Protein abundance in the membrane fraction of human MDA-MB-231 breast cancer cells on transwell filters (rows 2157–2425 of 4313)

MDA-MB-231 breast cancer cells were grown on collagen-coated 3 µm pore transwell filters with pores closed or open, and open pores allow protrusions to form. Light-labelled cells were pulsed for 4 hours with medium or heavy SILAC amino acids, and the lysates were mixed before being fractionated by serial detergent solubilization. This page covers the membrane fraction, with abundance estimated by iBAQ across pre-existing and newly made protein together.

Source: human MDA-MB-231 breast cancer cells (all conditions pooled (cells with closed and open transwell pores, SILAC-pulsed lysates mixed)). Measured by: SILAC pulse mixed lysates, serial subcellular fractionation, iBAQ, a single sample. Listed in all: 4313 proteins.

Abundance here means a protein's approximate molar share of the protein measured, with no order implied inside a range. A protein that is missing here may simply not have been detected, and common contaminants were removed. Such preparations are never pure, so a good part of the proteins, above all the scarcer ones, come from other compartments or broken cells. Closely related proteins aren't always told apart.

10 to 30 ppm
AAK1 AP2-associated protein kinase 1 | annotated in: cell membrane and membrane
ABCB7 Iron-sulfur clusters transporter ABCB7, mitochondrial | annotated in: mitochondrion
ABCC1 Multidrug resistance-associated protein 1 | annotated in: cell membrane and basolateral cell membrane
ABCF3 ATP-binding cassette sub-family F member 3
ABHD16A Phosphatidylserine lipase ABHD16A | annotated in: membrane
ACOX1 Peroxisomal acyl-coenzyme A oxidase 1 | annotated in: peroxisome
ACSS1 Acetyl-coenzyme A synthetase 2-like, mitochondrial | annotated in: mitochondrion
ACSS3 Acyl-CoA synthetase short-chain family member 3, mitochondrial | annotated in: mitochondrion
ACTR10 Actin-related protein 10 | annotated in: cytoplasm and cytoskeleton
ADAM10 Disintegrin and metalloproteinase domain-containing protein 10 | annotated in: cell membrane and Golgi
AKR1C3 Aldo-keto reductase family 1 member C3 | annotated in: cytoplasm
AKR7A2 Aflatoxin B1 aldehyde reductase member 2 | annotated in: mitochondrion and Golgi
ALDH3A2 Aldehyde dehydrogenase family 3 member A2 | annotated in: microsome membrane and endoplasmic reticulum
ALDH5A1 Succinate-semialdehyde dehydrogenase, mitochondrial | annotated in: mitochondrion
AMPD2 AMP deaminase 2
AP1S2 AP-1 complex subunit sigma-2 | annotated in: Golgi and cytoplasmic vesicle membrane
AP3B1 AP-3 complex subunit beta-1 | annotated in: cytoplasmic vesicle and clathrin-coated vesicle membrane
AP3D1 AP-3 complex subunit delta-1 | annotated in: cytoplasm and Golgi
AP3M1 AP-3 complex subunit mu-1 | annotated in: Golgi and cytoplasmic vesicle membrane
APBB2 Amyloid beta precursor protein binding family B member 2 | annotated in: endoplasmic reticulum and Golgi
AREG Amphiregulin | annotated in: membrane
ARHGAP29 Rho GTPase-activating protein 29
ARMCX2 Armadillo repeat-containing X-linked protein 2 | annotated in: mitochondrion
ARPC5 Actin-related protein 2/3 complex subunit 5 | annotated in: cytoplasm and cytoskeleton
ATG16L1 Autophagy-related protein 16-1 | annotated in: cytoplasm and preautophagosomal structure membrane
ATP11C Phospholipid-transporting ATPase IG | annotated in: cell membrane and endoplasmic reticulum
ATP6V1C1 V-type proton ATPase subunit C 1 | annotated in: cytoplasmic vesicle and secretory vesicle
BAG6 Large proline-rich protein BAG6 | annotated in: cytoplasm and cytosol
BCAR1 Breast cancer anti-estrogen resistance protein 1 | annotated in: cell junction and focal adhesion
BIN1 Myc box-dependent-interacting protein 1 | annotated in: nucleus and cytoplasm
BIN3 Bridging integrator 3 | annotated in: cytoplasm and cytoskeleton
CAMLG Guided entry of tail-anchored proteins factor CAMLG | annotated in: endoplasmic reticulum
CAND1 Cullin-associated NEDD8-dissociated protein 1 | annotated in: cytoplasm and nucleus
CAPN15 Calpain-15
CCN2 CCN family member 2 | annotated in: secreted and extracellular space
CD68 Macrosialin | annotated in: cell membrane and endosome membrane
CDC73 Parafibromin | annotated in: nucleus
CDCP1 CUB domain-containing protein 1 | annotated in: cell membrane and secreted
CDK5RAP3 CDK5 regulatory subunit-associated protein 3 | annotated in: endoplasmic reticulum and cytoplasm
CDKN2AIP CDKN2A-interacting protein | annotated in: nucleus and nucleoplasm
CDKN2AIPNL CDKN2AIP N-terminal-like protein
CEP170 Centrosomal protein of 170 kDa | annotated in: cytoplasm and cytoskeleton
CHMP1A Charged multivesicular body protein 1a | annotated in: cytoplasm and endosome membrane
CIAPIN1 Anamorsin | annotated in: cytoplasm and nucleus
CLEC3B Tetranectin | annotated in: secreted
CMPK1 UMP-CMP kinase | annotated in: nucleus and cytoplasm
CNOT3 CCR4-NOT transcription complex subunit 3 | annotated in: cytoplasm and nucleus
COL6A1 Collagen alpha-1(VI) chain | annotated in: secreted and extracellular space
COMMD9 COMM domain-containing protein 9 | annotated in: nucleus and cytoplasmic vesicle
COPS7B COP9 signalosome complex subunit 7b | annotated in: cytoplasm and nucleus
CRELD1 Protein disulfide isomerase CRELD1 | annotated in: membrane
CRK Adapter molecule crk | annotated in: cytoplasm and cell membrane
CSNK2A2 Casein kinase II subunit alpha' | annotated in: nucleus and cytoplasm
CTSA Lysosomal protective protein | annotated in: lysosome
CYP20A1 Cytochrome P450 20A1 | annotated in: membrane
CYP51A1 Lanosterol 14-alpha demethylase | annotated in: endoplasmic reticulum and microsome membrane
DCTD Deoxycytidylate deaminase
DDX19B ATP-dependent RNA helicase DDX19B | annotated in: cytoplasm and nucleus
DDX42 ATP-dependent RNA helicase DDX42 | annotated in: cytoplasm and nucleus
DHX15 ATP-dependent RNA helicase DHX15 | annotated in: nucleus and nucleolus
DKC1 H/ACA ribonucleoprotein complex subunit DKC1 | annotated in: nucleus and nucleolus
DOHH Deoxyhypusine hydroxylase
DPP9 Dipeptidyl peptidase 9 | annotated in: cytoplasm and cytosol
DSP Desmoplakin | annotated in: cell junction and desmosome
DYSF Dysferlin | annotated in: cell membrane and sarcolemma
ECM1 Extracellular matrix protein 1 | annotated in: secreted and extracellular space
EDIL3 EGF-like repeat and discoidin I-like domain-containing protein 3 | annotated in: secreted
EFTUD2 116 kDa U5 small nuclear ribonucleoprotein component | annotated in: nucleus
EHD4 EH domain-containing protein 4 | annotated in: early endosome membrane and recycling endosome membrane
EIF1AD Probable RNA-binding protein EIF1AD | annotated in: nucleus
EIF2B4 Translation initiation factor eIF2B subunit delta | annotated in: cytoplasm and cytosol
ELMO2 Engulfment and cell motility protein 2 | annotated in: cytoplasm and cytosol
ENOPH1 Enolase-phosphatase E1 | annotated in: cytoplasm and nucleus
EPB41L1 Band 4.1-like protein 1 | annotated in: cytoplasm and cytoskeleton
ERGIC3 Endoplasmic reticulum-Golgi intermediate compartment protein 3 | annotated in: endoplasmic reticulum and Golgi
EXOC5 Exocyst complex component 5 | annotated in: cytoplasm and midbody
FAM3A Protein FAM3A | annotated in: secreted
FAR1 Fatty acyl-CoA reductase 1 | annotated in: peroxisome
FBXO22 F-box only protein 22 | annotated in: cytoplasm and nucleus
FHL2 Four and a half LIM domains protein 2 | annotated in: cytoplasm and nucleus
FOXK1 Forkhead box protein K1 | annotated in: nucleus and cytoplasm
FRMD8 FERM domain-containing protein 8 | annotated in: cytoplasm and cytosol
FSTL1 Follistatin-related protein 1 | annotated in: secreted
FTL Ferritin light chain | annotated in: cytoplasmic vesicle and autophagosome
FZD6 Frizzled-6 | annotated in: membrane and cell membrane
GALK1 Galactokinase
GART Trifunctional purine biosynthetic protein adenosine-3
GBE1 1,4-alpha-glucan-branching enzyme
GET4 Golgi to ER traffic protein 4 homolog | annotated in: cytoplasm and cytosol
GIGYF2 GRB10-interacting GYF protein 2
GLRX3 Glutaredoxin-3 | annotated in: cytoplasm and cytosol
GNPAT Dihydroxyacetone phosphate acyltransferase | annotated in: peroxisome
GOLGB1 Golgin subfamily B member 1 | annotated in: Golgi
GOLIM4 Golgi integral membrane protein 4 | annotated in: Golgi and endosome membrane
GOLPH3 Golgi phosphoprotein 3 | annotated in: Golgi and mitochondrion
GOSR1 Golgi SNAP receptor complex member 1 | annotated in: Golgi
GOSR2 Golgi SNAP receptor complex member 2 | annotated in: Golgi and endoplasmic reticulum
GPKOW G-patch domain and KOW motifs-containing protein | annotated in: nucleus
GPT2 Alanine aminotransferase 2
GRIPAP1 GRIP1-associated protein 1 | annotated in: early endosome membrane and recycling endosome membrane
GSKIP GSK3B-interacting protein | annotated in: cytoplasm and nucleus
GTF2B Transcription initiation factor IIB | annotated in: nucleus and chromosome
HACD3 Very-long-chain (3R)-3-hydroxyacyl-CoA dehydratase 3 | annotated in: endoplasmic reticulum
HFE Hereditary hemochromatosis protein | annotated in: cell membrane
HLA-E HLA class I histocompatibility antigen, alpha chain E | annotated in: cell membrane and Golgi
HMBS Porphobilinogen deaminase | annotated in: cytoplasm and cytosol
HP1BP3 Heterochromatin protein 1-binding protein 3 | annotated in: nucleus and chromosome
HSD17B8 (3R)-3-hydroxyacyl-CoA dehydrogenase | annotated in: mitochondrion
HSPA4L Heat shock 70 kDa protein 4L | annotated in: cytoplasm and nucleus
IDH1 Isocitrate dehydrogenase [NADP] cytoplasmic | annotated in: cytoplasm and cytosol
IFIT1 Antiviral innate immune response effector IFIT1 | annotated in: cytoplasm
IFIT3 Interferon-induced protein with tetratricopeptide repeats 3 | annotated in: cytoplasm and mitochondrion
IGF2BP3 Insulin-like growth factor 2 mRNA-binding protein 3 | annotated in: nucleus and cytoplasm
IGSF8 Immunoglobulin superfamily member 8 | annotated in: cell membrane
INPPL1 Phosphatidylinositol 3,4,5-trisphosphate 5-phosphatase 2 | annotated in: cytoplasm and cytosol
IRF2BP2 Interferon regulatory factor 2-binding protein 2 | annotated in: cytoplasm and nucleus
JUP Junction plakoglobin | annotated in: cell junction and adherens junction
KRT87P Putative keratin-87 protein
KYAT3 Kynurenine--oxoglutarate transaminase 3
LAMB2 Laminin subunit beta-2 | annotated in: secreted and extracellular space
LGALS8 Galectin-8 | annotated in: cytoplasmic vesicle and cytoplasm
LIG1 DNA ligase 1 | annotated in: nucleus
LMF2 Lipase maturation factor 2 | annotated in: endoplasmic reticulum
LPCAT1 Lysophosphatidylcholine acyltransferase 1 | annotated in: endoplasmic reticulum and Golgi
LRP10 Low-density lipoprotein receptor-related protein 10 | annotated in: membrane and coated pit
LRRC8A Volume-regulated anion channel subunit LRRC8A | annotated in: cell membrane and lysosome
LYRM4 LYR motif-containing protein 4 | annotated in: mitochondrion and nucleus
MBNL2 Muscleblind-like protein 2 | annotated in: nucleus and cytoplasm
MCAT Malonyl-CoA-acyl carrier protein transacylase, mitochondrial | annotated in: mitochondrion
METAP1D Methionine aminopeptidase 1D, mitochondrial | annotated in: mitochondrion
MFSD1 Lysosomal dipeptide transporter MFSD1 | annotated in: lysosome
MFSD6 Major facilitator superfamily domain-containing protein 6 | annotated in: membrane
MGST3 Glutathione S-transferase 3, mitochondrial | annotated in: mitochondrion
MKRN2 E3 ubiquitin-protein ligase makorin-2 | annotated in: cytoplasm and nucleus
MLPH Melanophilin | annotated in: cytoplasm
MOB4 MOB-like protein phocein | annotated in: cytoplasm and perinuclear region
MRPL12 Large ribosomal subunit protein bL12m | annotated in: mitochondrion
MRPL20 Large ribosomal subunit protein bL20m | annotated in: mitochondrion
MRPS26 Small ribosomal subunit protein mS26 | annotated in: mitochondrion
MRPS35 Small ribosomal subunit protein mS35 | annotated in: mitochondrion
MSH6 DNA mismatch repair protein Msh6 | annotated in: nucleus and chromosome
MSRB3 Methionine-R-sulfoxide reductase B3 | annotated in: endoplasmic reticulum and mitochondrion
MTHFD1L Monofunctional C1-tetrahydrofolate synthase, mitochondrial | annotated in: mitochondrion
MYG1 MYG1 exonuclease | annotated in: nucleus and nucleoplasm
MYL9 Myosin regulatory light polypeptide 9 | annotated in: cytoplasm and cytoskeleton
NAA20 N-alpha-acetyltransferase 20 | annotated in: cytoplasm and nucleus
NAXE NAD(P)H-hydrate epimerase | annotated in: mitochondrion and secreted
NCBP2 Nuclear cap-binding protein subunit 2 | annotated in: nucleus and cytoplasm
NDUFS5 NADH dehydrogenase [ubiquinone] iron-sulfur protein 5 | annotated in: mitochondrion
NDUFV2 NADH dehydrogenase [ubiquinone] flavoprotein 2, mitochondrial | annotated in: mitochondrion
NECAP2 Adaptin ear-binding coat-associated protein 2 | annotated in: cytoplasmic vesicle and clathrin-coated vesicle membrane
NFKB2 Nuclear factor NF-kappa-B p100 subunit | annotated in: nucleus and cytoplasm
NFKBIE NF-kappa-B inhibitor epsilon | annotated in: cytoplasm
NFXL1 NF-X1-type zinc finger protein NFXL1 | annotated in: membrane
NOSIP Nitric oxide synthase-interacting protein | annotated in: cytoplasm and nucleus
NR2C2AP Nuclear receptor 2C2-associated protein | annotated in: nucleus
NSUN2 RNA cytosine C(5)-methyltransferase NSUN2 | annotated in: nucleus and nucleolus
NSUN4 5-cytosine rRNA methyltransferase NSUN4 | annotated in: mitochondrion
NUBPL Iron-sulfur cluster transfer protein NUBPL | annotated in: mitochondrion
NUP214 Nuclear pore complex protein Nup214 | annotated in: nucleus and nuclear pore complex
OCLN Occludin | annotated in: cell membrane and cell junction
OLA1 Obg-like ATPase 1 | annotated in: cytoplasm and nucleus
OS9 Protein OS-9 | annotated in: endoplasmic reticulum
OSBPL10 Oxysterol-binding protein-related protein 10 | annotated in: cytoplasm and cytoskeleton
OSBPL9 Oxysterol-binding protein-related protein 9 | annotated in: late endosome membrane and Golgi
OXSR1 Serine/threonine-protein kinase OSR1 | annotated in: cytoplasm
PACSIN2 Protein kinase C and casein kinase substrate in neurons protein 2 | annotated in: cytoplasm and cytoskeleton
PARVA Alpha-parvin | annotated in: cell junction and focal adhesion
PFAS Phosphoribosylformylglycinamidine synthase | annotated in: cytoplasm
PFDN2 Prefoldin subunit 2 | annotated in: nucleus and cytoplasm
PFKL ATP-dependent 6-phosphofructokinase, liver type | annotated in: cytoplasm
PFN2 Profilin-2 | annotated in: cytoplasm and cytoskeleton
PGP Glycerol-3-phosphate phosphatase
PIP4K2A Phosphatidylinositol 5-phosphate 4-kinase type-2 alpha | annotated in: cell membrane and nucleus
PIP4P1 Type 1 phosphatidylinositol 4,5-bisphosphate 4-phosphatase | annotated in: late endosome membrane and lysosome
PLIN2 Perilipin-2 | annotated in: membrane and lipid droplet
PMM2 Phosphomannomutase 2 | annotated in: cytoplasm
POLD2 DNA polymerase delta subunit 2 | annotated in: nucleus
POLR1E DNA-directed RNA polymerase I subunit RPA49 | annotated in: nucleus and nucleolus
PPIL4 Peptidyl-prolyl cis-trans isomerase-like 4 | annotated in: nucleus
PPP1CC Serine/threonine-protein phosphatase PP1-gamma catalytic subunit | annotated in: cytoplasm and nucleus
PPP1R2/PPP1R2B Protein phosphatase inhibitor 2
PRP4K Serine/threonine-protein kinase PRP4 homolog | annotated in: nucleus and chromosome
PSMB8 Proteasome subunit beta type-8 | annotated in: cytoplasm and nucleus
PSPC1 Paraspeckle component 1 | annotated in: nucleus and nucleolus
PTBP3 Polypyrimidine tract-binding protein 3
PTGR3 Prostaglandin reductase 3 | annotated in: peroxisome
PTPN11 Tyrosine-protein phosphatase non-receptor type 11 | annotated in: cytoplasm and nucleus
PUS7 Pseudouridylate synthase 7 homolog | annotated in: nucleus
QSOX1 Sulfhydryl oxidase 1 | annotated in: Golgi and secreted
RAB22A Ras-related protein Rab-22A | annotated in: endosome membrane and cell membrane
RAB27A Ras-related protein Rab-27A | annotated in: membrane and melanosome
RAB43 Ras-related protein Rab-43 | annotated in: cytoplasmic vesicle and phagosome
RAMAC RNA guanine-N7 methyltransferase activating subunit | annotated in: nucleus
RANBP9 Ran-binding protein 9 | annotated in: cytoplasm and nucleus
RARS2 Probable arginine--tRNA ligase, mitochondrial | annotated in: mitochondrion
RBM10 RNA-binding protein 10 | annotated in: nucleus
RBM14 RNA-binding protein 14 | annotated in: nucleus and nucleolus
RHBDF2 Inactive rhomboid protein 2 | annotated in: endoplasmic reticulum and cell membrane
RIMOC1 RAB7A-interacting MON1-CCZ1 complex subunit 1 | annotated in: cytoplasm and cytosol
RMDN3 Regulator of microtubule dynamics protein 3 | annotated in: mitochondrion and cytoplasm
ROCK2 Rho-associated protein kinase 2 | annotated in: cytoplasm and cell membrane
RPAIN RPA-interacting protein | annotated in: cytoplasm and nucleus
RPL22L1 Ribosomal protein eL22-like
SAFB Scaffold attachment factor B1 | annotated in: nucleus
SAMM50 Sorting and assembly machinery component 50 homolog | annotated in: mitochondrion and cytoplasm
SART1 U4/U6.U5 tri-snRNP-associated protein 1 | annotated in: nucleus
SCD Stearoyl-CoA desaturase | annotated in: endoplasmic reticulum
SEPTIN10 Septin-10 | annotated in: cytoplasm and cytoskeleton
SF3B1 Splicing factor 3B subunit 1 | annotated in: nucleus
SH3KBP1 SH3 domain-containing kinase-binding protein 1 | annotated in: cytoplasm and cytoskeleton
SHC1 SHC-transforming protein 1 | annotated in: cytoplasm and cell junction
SIRT2 NAD-dependent protein deacetylase sirtuin-2 | annotated in: nucleus and cytoplasm
SKP1 S-phase kinase-associated protein 1
SLC25A46 Mitochondrial outer membrane protein SLC25A46 | annotated in: mitochondrion
SLC37A4 Glucose-6-phosphate exchanger SLC37A4 | annotated in: endoplasmic reticulum
SLC4A1AP Kanadaptin | annotated in: nucleus and cytoplasm
SLC4A2 Anion exchange protein 2 | annotated in: apical cell membrane and basolateral cell membrane
SLC7A1 High affinity cationic amino acid transporter 1 | annotated in: cell membrane
SMAD3 Mothers against decapentaplegic homolog 3 | annotated in: cytoplasm and nucleus
SMC4 Structural maintenance of chromosomes protein 4 | annotated in: nucleus and cytoplasm
SNRPB Small nuclear ribonucleoprotein-associated proteins B and B' | annotated in: cytoplasm and cytosol
SNX4 Sorting nexin-4 | annotated in: early endosome membrane
SPRY1 Protein sprouty homolog 1 | annotated in: cytoplasm and membrane
SRP54 Signal recognition particle subunit SRP54 | annotated in: nucleus and cytoplasm
STAMBP STAM-binding protein | annotated in: nucleus and membrane
STRN3 Striatin-3 | annotated in: cytoplasm and membrane
STX10 Syntaxin-10 | annotated in: Golgi
SYTL4 Synaptotagmin-like protein 4 | annotated in: membrane and cell membrane
SZRD1 SUZ RNA-binding domain-containing
TAB1 TGF-beta-activated kinase 1 and MAP3K7-binding protein 1 | annotated in: cytoplasm and cytosol
TAF8 Transcription initiation factor TFIID subunit 8 | annotated in: nucleus and cytoplasm
TBC1D15 TBC1 domain family member 15 | annotated in: cytoplasm
TCEAL4 Transcription elongation factor A protein-like 4 | annotated in: nucleus
TCF25 Ribosome quality control complex subunit TCF25 | annotated in: nucleus and cytoplasm
TGFB2 Transforming growth factor beta-2 proprotein | annotated in: secreted and extracellular space
TIMM17B Mitochondrial import inner membrane translocase subunit Tim17-B | annotated in: mitochondrion
TJAP1 Tight junction-associated protein 1 | annotated in: Golgi and cell junction
TJP1 Tight junction protein 1 | annotated in: cell membrane and cell junction
TM9SF2 Transmembrane 9 superfamily member 2 | annotated in: endosome membrane and Golgi
TMCC3 Transmembrane and coiled-coil domain protein 3 | annotated in: endoplasmic reticulum
TMEM9 Proton-transporting V-type ATPase complex assembly regulator TMEM9 | annotated in: lysosome and late endosome membrane
TMT1A Thiol S-methyltransferase TMT1A | annotated in: lipid droplet and endoplasmic reticulum
TNFRSF12A Tumor necrosis factor receptor superfamily member 12A | annotated in: membrane
TOMM20 Mitochondrial import receptor subunit TOM20 homolog | annotated in: mitochondrion
TOR2A Torsin-2A | annotated in: endoplasmic reticulum
TP53 Cellular tumor antigen p53 | annotated in: cytoplasm and nucleus
TPM2 Tropomyosin beta chain | annotated in: cytoplasm and cytoskeleton
TRAM1 Translocating chain-associated membrane protein 1 | annotated in: endoplasmic reticulum
TRMT5 tRNA (guanine(37)-N(1))-methyltransferase | annotated in: mitochondrion and nucleus
TRMT61A tRNA (adenine(58)-N(1))-methyltransferase catalytic subunit TRMT61A | annotated in: nucleus
TSPAN14 Tetraspanin-14 | annotated in: cell membrane
UBE2E1 Ubiquitin-conjugating enzyme E2 E1 | annotated in: nucleus
UBE2L6 Ubiquitin/ISG15-conjugating enzyme E2 L6
UBL7 Ubiquitin-like protein 7
UBLCP1 Ubiquitin-like domain-containing CTD phosphatase 1 | annotated in: nucleus
UBXN7 UBX domain-containing protein 7 | annotated in: nucleus
UFL1 E3 UFM1-protein ligase 1 | annotated in: endoplasmic reticulum and cytoplasm
UQCC3 Ubiquinol-cytochrome-c reductase complex assembly factor 3 | annotated in: mitochondrion
USP30 Ubiquitin carboxyl-terminal hydrolase 30 | annotated in: mitochondrion
USP33 Ubiquitin carboxyl-terminal hydrolase 33 | annotated in: cytoplasm and perinuclear region
VMP1 Vacuole membrane protein 1 | annotated in: endoplasmic reticulum and cell membrane
VPS4A Vacuolar protein sorting-associated protein 4A | annotated in: late endosome membrane and midbody
WDR70 WD repeat-containing protein 70
XPO5 Exportin-5 | annotated in: nucleus and cytoplasm
YIPF4 Protein YIPF4 | annotated in: Golgi
YTHDC1 YTH domain-containing protein 1 | annotated in: nucleus
ZC3H15 Zinc finger CCCH domain-containing protein 15 | annotated in: cytoplasm and nucleus
ZNRD2 Protein ZNRD2 | annotated in: cytoplasm